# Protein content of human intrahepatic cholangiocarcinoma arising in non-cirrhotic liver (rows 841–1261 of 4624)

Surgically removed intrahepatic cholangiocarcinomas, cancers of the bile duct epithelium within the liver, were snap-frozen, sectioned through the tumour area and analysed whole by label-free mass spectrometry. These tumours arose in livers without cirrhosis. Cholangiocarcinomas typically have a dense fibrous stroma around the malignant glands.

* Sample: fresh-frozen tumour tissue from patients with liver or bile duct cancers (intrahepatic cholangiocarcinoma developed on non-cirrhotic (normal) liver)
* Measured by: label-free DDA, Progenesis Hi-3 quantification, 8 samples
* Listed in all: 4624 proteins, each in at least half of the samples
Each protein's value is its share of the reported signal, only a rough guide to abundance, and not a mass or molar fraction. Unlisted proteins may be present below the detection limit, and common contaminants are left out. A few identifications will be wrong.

| gene | protein id | share (%) |
| --- | --- | --- |
| SACM1L | Q9NTJ5 | 0.019 |
| CRP | P02741 | 0.019 |
| NDUFA8 | P51970 | 0.019 |
| RAB31 | Q13636 | 0.019 |
| EFEMP1 | Q12805 | 0.019 |
| ATP5ME | P56385 | 0.019 |
| PDLIM7 | Q9NR12 | 0.019 |
| NDUFB7 | P17568 | 0.019 |
| SNRPE | P62304 | 0.019 |
| ERLIN1 | O75477 | 0.019 |
| DPYSL2 | Q16555 | 0.019 |
| MUC13 | Q9H3R2 | 0.019 |
| ADD1 | P35611 | 0.019 |
| REEP6 | Q96HR9 | 0.019 |
| CTSB | P07858 | 0.019 |
| RPS9 | P46781 | 0.019 |
| CAPZA1 | P52907 | 0.019 |
| ARF4 | P18085 | 0.019 |
| RAB5A | P20339 | 0.019 |
| ADGRE5 | P48960 | 0.019 |
| CSTF2 | P33240 | 0.019 |
| RARS1 | P54136 | 0.019 |
| EIF4A2 | Q14240 | 0.018 |
| APOD | P05090 | 0.018 |
| PSMB1 | P20618 | 0.018 |
| HIGD2A | Q9BW72 | 0.018 |
| DHRS7B | Q6IAN0 | 0.018 |
| DNPH1 | O43598 | 0.018 |
| BANF1 | O75531 | 0.018 |
| RPL30 | P62888 | 0.018 |
| YBX3 | P16989 | 0.018 |
| NDRG2 | Q9UN36 | 0.018 |
| CISD1 | Q9NZ45 | 0.018 |
| KDSR | Q06136 | 0.018 |
| RBBP4 | Q09028 | 0.018 |
| MARS1 | P56192 | 0.018 |
| LSS | P48449 | 0.018 |
| PPP2R1A | P30153 | 0.018 |
| YWHAQ | P27348 | 0.018 |
| FBL | P22087 | 0.018 |
| DDRGK1 | Q96HY6 | 0.018 |
| TOR1A | O14656 | 0.018 |
| LAMTOR5 | O43504 | 0.018 |
| ETFDH | Q16134 | 0.018 |
| HDGF | P51858 | 0.018 |
| TLN2 | Q9Y4G6 | 0.018 |
| SF3A2 | Q15428 | 0.018 |
| STMP1 | E0CX11 | 0.018 |
| SF3B1 | O75533 | 0.017 |
| GC | P02774 | 0.017 |
| GALNT3 | Q14435 | 0.017 |
| DDX5 | P17844 | 0.017 |
| PRRC1 | Q96M27 | 0.017 |
| ERO1A | Q96HE7 | 0.017 |
| NECTIN2 | Q92692 | 0.017 |
| HNRNPA0 | Q13151 | 0.017 |
| WASHC4 | Q2M389 | 0.017 |
| HSD17B13 | Q7Z5P4 | 0.017 |
| FLOT2 | Q14254 | 0.017 |
| SRPRA | P08240 | 0.017 |
| SLC25A10 | Q9UBX3 | 0.017 |
| MRPS31 | Q92665 | 0.017 |
| YWHAH | Q04917 | 0.017 |
| EIF3B | P55884 | 0.017 |
| DCTN2 | Q13561 | 0.017 |
| NOP58 | Q9Y2X3 | 0.017 |
| TARDBP | Q13148 | 0.017 |
| USP5 | P45974 | 0.017 |
| PLS3 | P13797 | 0.017 |
| ITGA3 | P26006 | 0.017 |
| CD44 | P16070 | 0.017 |
| IGHM | P01871 | 0.017 |
| AKR1A1 | P14550 | 0.017 |
| SEPTIN2 | Q15019 | 0.017 |
| ATP2B4 | P23634 | 0.017 |
| EIF3A | Q14152 | 0.017 |
| TIMM13 | Q9Y5L4 | 0.017 |
| PRAF2 | O60831 | 0.017 |
| NME2P1 | O60361 | 0.017 |
| LNPEP | Q9UIQ6 | 0.017 |
| PCYT1A | P49585 | 0.017 |
| RDX | P35241 | 0.017 |
| NDUFB10 | O96000 | 0.017 |
| KRAS | P01116 | 0.017 |
| DEK | P35659 | 0.017 |
| PA2G4 | Q9UQ80 | 0.017 |
| RPL5 | P46777 | 0.017 |
| LEMD2 | Q8NC56 | 0.017 |
| RPL23 | P62829 | 0.016 |
| ANXA7 | P20073 | 0.016 |
| DCXR | Q7Z4W1 | 0.016 |
| DNAJC10 | Q8IXB1 | 0.016 |
| HNRNPH3 | P31942 | 0.016 |
| TMX3 | Q96JJ7 | 0.016 |
| IARS2 | Q9NSE4 | 0.016 |
| BDH1 | Q02338 | 0.016 |
| TUBA4A | P68366 | 0.016 |
| ACSL1 | P33121 | 0.016 |
| RPS20 | P60866 | 0.016 |
| ARL8A | Q96BM9 | 0.016 |
| CA9 | Q16790 | 0.016 |
| SERPINA3 | P01011 | 0.016 |
| DPM1 | O60762 | 0.016 |
| SEC31A | O94979 | 0.016 |
| NDUFS5 | O43920 | 0.016 |
| UBE2N | P61088 | 0.016 |
| PLOD3 | O60568 | 0.016 |
| PSMB3 | P49720 | 0.016 |
| GUSB | P08236 | 0.016 |
| ABCB7 | O75027 | 0.016 |
| AGK | Q53H12 | 0.016 |
| RPL26 | P61254 | 0.016 |
| SEC63 | Q9UGP8 | 0.016 |
| COMMD1 | Q8N668 | 0.016 |
| FAF2 | Q96CS3 | 0.016 |
| SF3A3 | Q12874 | 0.016 |
| PDLIM1 | O00151 | 0.016 |
| EBP | Q15125 | 0.016 |
| NDUFB1 | O75438 | 0.016 |
| KHDRBS1 | Q07666 | 0.016 |
| CIB1 | Q99828 | 0.016 |
| CDS2 | O95674 | 0.016 |
| SEC23B | Q15437 | 0.016 |
| ENG | P17813 | 0.016 |
| TRAP1 | Q12931 | 0.016 |
| SNRPGP15 | A8MWD9 | 0.016 |
| MRC2 | Q9UBG0 | 0.016 |
| ALDH7A1 | P49419 | 0.016 |
| CEACAM6 | P40199 | 0.015 |
| SLC3A2 | P08195 | 0.015 |
| SUCLG2 | Q96I99 | 0.015 |
| MTX1 | Q13505 | 0.015 |
| ITIH5 | Q86UX2 | 0.015 |
| PSME1 | Q06323 | 0.015 |
| CD14 | P08571 | 0.015 |
| RBM39 | Q14498 | 0.015 |
| PARK7 | Q99497 | 0.015 |
| TFAM | Q00059 | 0.015 |
| RBBP7 | Q16576 | 0.015 |
| ALDOC | P09972 | 0.015 |
| SLC2A1 | P11166 | 0.015 |
| PSMD7 | P51665 | 0.015 |
| ITGA5 | P08648 | 0.015 |
| IKBIP | Q70UQ0 | 0.015 |
| GLIPR2 | Q9H4G4 | 0.015 |
| ADPGK | Q9BRR6 | 0.015 |
| BAX | Q07812 | 0.015 |
| SEPTIN7 | Q16181 | 0.015 |
| RPL10 | P27635 | 0.015 |
| PPT1 | P50897 | 0.015 |
| AGT | P01019 | 0.015 |
| SF3B6 | Q9Y3B4 | 0.015 |
| NDUFA3 | O95167 | 0.015 |
| ATP6V1G1 | O75348 | 0.015 |
| PFKP | Q01813 | 0.015 |
| ARSL | P51690 | 0.015 |
| ECI1 | P42126 | 0.015 |
| CAPZA2 | P47755 | 0.015 |
| RAB35 | Q15286 | 0.015 |
| PTRH2 | Q9Y3E5 | 0.015 |
| CSNK2A1 | P68400 | 0.015 |
| PECR | Q9BY49 | 0.015 |
| ETFB | P38117 | 0.015 |
| UFL1 | O94874 | 0.015 |
| LAD1 | O00515 | 0.015 |
| C1R | P00736 | 0.015 |
| SF3B2 | Q13435 | 0.015 |
| TUBB4B | P68371 | 0.015 |
| TMEM165 | Q9HC07 | 0.015 |
| NRP1 | O14786 | 0.015 |
| NDUFB5 | O43674 | 0.015 |
| CTTN | Q14247 | 0.015 |
| DYSF | O75923 | 0.015 |
| PIGK | Q92643 | 0.015 |
| DDX3X | O00571 | 0.015 |
| LGALS9 | O00182 | 0.015 |
| PON3 | Q15166 | 0.015 |
| PARVA | Q9NVD7 | 0.015 |
| JAGN1 | Q8N5M9 | 0.014 |
| GOLM1 | Q8NBJ4 | 0.014 |
| ALDH6A1 | Q02252 | 0.014 |
| COPZ1 | P61923 | 0.014 |
| RAC2 | P15153 | 0.014 |
| DARS1 | P14868 | 0.014 |
| PPA1 | Q15181 | 0.014 |
| PABPC1 | P11940 | 0.014 |
| ACAD9 | Q9H845 | 0.014 |
| IST1 | P53990 | 0.014 |
| DDT | P30046 | 0.014 |
| ALDH1B1 | P30837 | 0.014 |
| CIRBP | Q14011 | 0.014 |
| SGPL1 | O95470 | 0.014 |
| TPM3 | P06753 | 0.014 |
| PLS1 | Q14651 | 0.014 |
| DNAJC5 | Q9H3Z4 | 0.014 |
| SEPTIN9 | Q9UHD8 | 0.014 |
| YIF1A | O95070 | 0.014 |
| CAPZB | P47756 | 0.014 |
| HEXB | P07686 | 0.014 |
| FERMT3 | Q86UX7 | 0.014 |
| FXYD2 | P54710 | 0.014 |
| MTCH1 | Q9NZJ7 | 0.014 |
| SLC27A5 | Q9Y2P5 | 0.014 |
| GGH | Q92820 | 0.014 |
| LASP1 | Q14847 | 0.014 |
| CYP4F3 | Q08477 | 0.014 |
| TXNDC12 | O95881 | 0.014 |
| PLOD1 | Q02809 | 0.014 |
| TMCO1 | Q9UM00 | 0.014 |
| CRYAB | P02511 | 0.014 |
| ATAD3B | Q5T9A4 | 0.014 |
| GNAI1 | P63096 | 0.014 |
| CDK5RAP3 | Q96JB5 | 0.014 |
| B4GALT1 | P15291 | 0.014 |
| LMAN2L | Q9H0V9 | 0.014 |
| COX15 | Q7KZN9 | 0.014 |
| RHOT2 | Q8IXI1 | 0.014 |
| HP | P00738 | 0.014 |
| WDR1 | O75083 | 0.014 |
| PSMC4 | P43686 | 0.014 |
| BCAM | P50895 | 0.014 |
| PSMA7 | O14818 | 0.014 |
| RMDN3 | Q96TC7 | 0.014 |
| GALNT1 | Q10472 | 0.014 |
| NDUFA11 | Q86Y39 | 0.014 |
| VAMP3 | Q15836 | 0.014 |
| ATP6V0A1 | Q93050 | 0.014 |
| PCCB | P05166 | 0.014 |
| ATP6V1B2 | P21281 | 0.014 |
| RNF121 | Q9H920 | 0.014 |
| MNDA | P41218 | 0.014 |
| TMEM33 | P57088 | 0.014 |
| DDX18 | Q9NVP1 | 0.013 |
| COX7A2L | O14548 | 0.013 |
| RALY | Q9UKM9 | 0.013 |
| SH3BGRL3 | Q9H299 | 0.013 |
| GLUD2 | P49448 | 0.013 |
| EMC2 | Q15006 | 0.013 |
| EIF3L | Q9Y262 | 0.013 |
| DHRS1 | Q96LJ7 | 0.013 |
| PSMA5 | P28066 | 0.013 |
| PNPLA6 | Q8IY17 | 0.013 |
| PSME2 | Q9UL46 | 0.013 |
| RUSF1 | Q96GQ5 | 0.013 |
| MYO1C | O00159 | 0.013 |
| XPO1 | O14980 | 0.013 |
| HTATIP2 | Q9BUP3 | 0.013 |
| EMC7 | Q9NPA0 | 0.013 |
| PRKAR2A | P13861 | 0.013 |
| SMIM20 | Q8N5G0 | 0.013 |
| MPV17 | P39210 | 0.013 |
| CORO1B | Q9BR76 | 0.013 |
| EMD | P50402 | 0.013 |
| PTPN1 | P18031 | 0.013 |
| CPD | O75976 | 0.013 |
| CXADR | P78310 | 0.013 |
| AP2A2 | O94973 | 0.013 |
| TMX1 | Q9H3N1 | 0.013 |
| TSPO | P30536 | 0.013 |
| PURA | Q00577 | 0.013 |
| TMEM214 | Q6NUQ4 | 0.013 |
| SCFD1 | Q8WVM8 | 0.013 |
| GGCX | P38435 | 0.013 |
| SRRT | Q9BXP5 | 0.013 |
| KARS1 | Q15046 | 0.013 |
| STX4 | Q12846 | 0.013 |
| EMC1 | Q8N766 | 0.013 |
| AP1G1 | O43747 | 0.013 |
| NAPRT | Q6XQN6 | 0.013 |
| RPS14 | P62263 | 0.013 |
| NARS1 | O43776 | 0.013 |
| LIMA1 | Q9UHB6 | 0.013 |
| ALG5 | Q9Y673 | 0.013 |
| PARP1 | P09874 | 0.013 |
| HMGCS2 | P54868 | 0.013 |
| VWA1 | Q6PCB0 | 0.013 |
| DHCR24 | Q15392 | 0.013 |
| PTDSS1 | P48651 | 0.013 |
| PSMA2 | P25787 | 0.013 |
| TSPAN15 | O95858 | 0.013 |
| S100A4 | P26447 | 0.013 |
| PECAM1 | P16284 | 0.013 |
| ARMC10 | Q8N2F6 | 0.013 |
| GCN1 | Q92616 | 0.013 |
| RPS21 | P63220 | 0.013 |
| CHCHD3 | Q9NX63 | 0.013 |
| SORBS3 | O60504 | 0.013 |
| CYP51A1 | Q16850 | 0.013 |
| COL4A2 | P08572 | 0.013 |
| MYADM | Q96S97 | 0.013 |
| PRKACA | P17612 | 0.013 |
| TNXB | P22105 | 0.013 |
| PSMB4 | P28070 | 0.012 |
| VPS35 | Q96QK1 | 0.012 |
| RTRAF | Q9Y224 | 0.012 |
| IGHG4 | P01861 | 0.012 |
| TNPO1 | Q92973 | 0.012 |
| PREB | Q9HCU5 | 0.012 |
| CA2 | P00918 | 0.012 |
| CEACAM8 | P31997 | 0.012 |
| SNRNP70 | P08621 | 0.012 |
| PXDN | Q92626 | 0.012 |
| FLII | Q13045 | 0.012 |
| COL6A1 | P12109 | 0.012 |
| OGN | P20774 | 0.012 |
| HCCS | P53701 | 0.012 |
| APEX1 | P27695 | 0.012 |
| SPTLC1 | O15269 | 0.012 |
| PRDX2 | P32119 | 0.012 |
| ALOX5AP | P20292 | 0.012 |
| H6PD | O95479 | 0.012 |
| PCCA | P05165 | 0.012 |
| PDCD6IP | Q8WUM4 | 0.012 |
| ACAA1 | P09110 | 0.012 |
| GNA13 | Q14344 | 0.012 |
| TYMP | P19971 | 0.012 |
| COL1A1 | P02452 | 0.012 |
| SNRPD3 | P62318 | 0.012 |
| TMX4 | Q9H1E5 | 0.012 |
| PDXK | O00764 | 0.012 |
| VIL1 | P09327 | 0.012 |
| PROM1 | O43490 | 0.012 |
| FAHD1 | Q6P587 | 0.012 |
| ALDH5A1 | P51649 | 0.012 |
| IDH3A | P50213 | 0.012 |
| PSMD5 | Q16401 | 0.012 |
| SPTLC2 | O15270 | 0.012 |
| SRSF5 | Q13243 | 0.012 |
| UQCRH | P07919 | 0.012 |
| PLG | P00747 | 0.012 |
| FAP | Q12884 | 0.012 |
| GOLGB1 | Q14789 | 0.012 |
| DPP4 | P27487 | 0.012 |
| NIPSNAP2 | O75323 | 0.012 |
| FCGRT | P55899 | 0.012 |
| CBR1 | P16152 | 0.012 |
| PPL | O60437 | 0.012 |
| C1QA | P02745 | 0.012 |
| SORBS2 | O94875 | 0.012 |
| PPP2CB | P62714 | 0.012 |
| ECI2 | O75521 | 0.012 |
| SNRPB | P14678 | 0.012 |
| PTGES2 | Q9H7Z7 | 0.012 |
| FKBP8 | Q14318 | 0.012 |
| STX12 | Q86Y82 | 0.012 |
| TMC4 | Q7Z404 | 0.012 |
| CYP2A6 | P11509 | 0.012 |
| C1QC | P02747 | 0.012 |
| GOLPH3 | Q9H4A6 | 0.012 |
| MIA3 | Q5JRA6 | 0.012 |
| ITPR3 | Q14573 | 0.012 |
| ANXA3 | P12429 | 0.012 |
| DDX6 | P26196 | 0.012 |
| ACTR1A | P61163 | 0.012 |
| ATP2C1 | P98194 | 0.012 |
| UGT2B10 | P36537 | 0.012 |
| PIGS | Q96S52 | 0.012 |
| AGMAT | Q9BSE5 | 0.012 |
| LPCAT1 | Q8NF37 | 0.011 |
| TMX2 | Q9Y320 | 0.011 |
| SERBP1 | Q8NC51 | 0.011 |
| ADH4 | P08319 | 0.011 |
| PSMD14 | O00487 | 0.011 |
| RPL36 | Q9Y3U8 | 0.011 |
| RAB3D | O95716 | 0.011 |
| CDH13 | P55290 | 0.011 |
| MSI2 | Q96DH6 | 0.011 |
| STING1 | Q86WV6 | 0.011 |
| KNG1 | P01042 | 0.011 |
| MFSD10 | Q14728 | 0.011 |
| ORM2 | P19652 | 0.011 |
| FKBP10 | Q96AY3 | 0.011 |
| RTCB | Q9Y3I0 | 0.011 |
| SNAP23 | O00161 | 0.011 |
| PIGT | Q969N2 | 0.011 |
| LSM7 | Q9UK45 | 0.011 |
| QSOX1 | O00391 | 0.011 |
| HSD11B1 | P28845 | 0.011 |
| BRI3BP | Q8WY22 | 0.011 |
| NDUFA2 | O43678 | 0.011 |
| RETSAT | Q6NUM9 | 0.011 |
| NUP210 | Q8TEM1 | 0.011 |
| PTK7 | Q13308 | 0.011 |
| PDLIM3 | Q53GG5 | 0.011 |
| OCLN | Q16625 | 0.011 |
| NDUFB6 | O95139 | 0.011 |
| MXRA7 | P84157 | 0.011 |
| EPS8L1 | Q8TE68 | 0.011 |
| FTCD | O95954 | 0.011 |
| LPCAT3 | Q6P1A2 | 0.011 |
| IVD | P26440 | 0.011 |
| NDUFA6 | P56556 | 0.011 |
| MT-CO1 | P00395 | 0.011 |
| GRHPR | Q9UBQ7 | 0.011 |
| ATP13A1 | Q9HD20 | 0.011 |
| DSTN | P60981 | 0.011 |
| NPTN | Q9Y639 | 0.011 |
| RAB34 | Q9BZG1 | 0.011 |
| GLRX | P35754 | 0.011 |
| NDUFS6 | O75380 | 0.011 |
| FBLN2 | P98095 | 0.011 |
| BTF3 | P20290 | 0.011 |
| DHX15 | O43143 | 0.011 |
| NOP56 | O00567 | 0.011 |
| EZR | P15311 | 0.011 |
| YIPF3 | Q9GZM5 | 0.011 |
| ANP32A | P39687 | 0.011 |
| S100P | P25815 | 0.011 |
| CLINT1 | Q14677 | 0.011 |
| MCU | Q8NE86 | 0.011 |
| APCS | P02743 | 0.011 |
| LAMTOR1 | Q6IAA8 | 0.011 |
| EFTUD2 | Q15029 | 0.011 |
| EIF2S3 | P41091 | 0.011 |
| ALG9 | Q9H6U8 | 0.011 |
| ARMCX3 | Q9UH62 | 0.011 |
| MPC1 | Q9Y5U8 | 0.011 |
| DBN1 | Q16643 | 0.011 |
| CMPK1 | P30085 | 0.011 |
| SMDT1 | Q9H4I9 | 0.011 |
| CLPTM1L | Q96KA5 | 0.011 |